**Effect of Bxa protein on metabolites released into the medium by human Caco-2 intestinal cells**

Caco-2 cells, a human colorectal adenocarcinoma line used as a model of intestinal epithelium, were treated with 200 nM of a protein called Bxa or with the protein-free buffer. Supernatants were collected, extracted with isopropanol and analysed by hydrophilic-interaction LC-MS in positive ion mode to see how Bxa alters the small molecules found in the medium.

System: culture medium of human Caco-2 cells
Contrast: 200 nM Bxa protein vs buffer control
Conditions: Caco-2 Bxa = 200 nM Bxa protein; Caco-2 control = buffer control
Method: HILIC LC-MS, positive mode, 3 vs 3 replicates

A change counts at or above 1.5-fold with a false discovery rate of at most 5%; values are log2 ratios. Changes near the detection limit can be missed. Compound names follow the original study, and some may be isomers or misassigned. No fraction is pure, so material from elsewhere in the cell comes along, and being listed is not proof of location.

Of 171 compounds compared, 6 were higher and 2 lower in “Caco-2 Bxa” than in “Caco-2 control”.

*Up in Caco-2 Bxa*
{"Molecule": "Inosine", "Log2 ratio": "+2.5", "Consistent replicates": "3/3"}
{"Molecule": "Guanosine", "Log2 ratio": "+1.7", "Consistent replicates": "3/3"}
{"Molecule": "Cytidine", "Log2 ratio": "+0.9", "Consistent replicates": "3/3"}
{"Molecule": "Serotonin", "Log2 ratio": "+0.9", "Consistent replicates": "3/3"}
{"Molecule": "Tryptamine", "Log2 ratio": "+0.7", "Consistent replicates": "3/3"}
{"Molecule": "Glutamic acid", "Log2 ratio": "+0.6", "Consistent replicates": "3/3"}

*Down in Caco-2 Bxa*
{"Compound": "CAR 12:1", "Log2 ratio": -2.0, "Consistent replicates": "3/3"}
{"Compound": "CAR 12:0", "Log2 ratio": -1.7, "Consistent replicates": "3/3"}

Bxa raises the nucleosides inosine, guanosine and cytidine in the medium, consistent with increased nucleotide breakdown or release from the cells. Serotonin, tryptamine and glutamic acid also increase, by smaller amounts than inosine and guanosine. The dodecanoyl and dodecenoyl carnitines CAR 12:0 and CAR 12:1 decrease.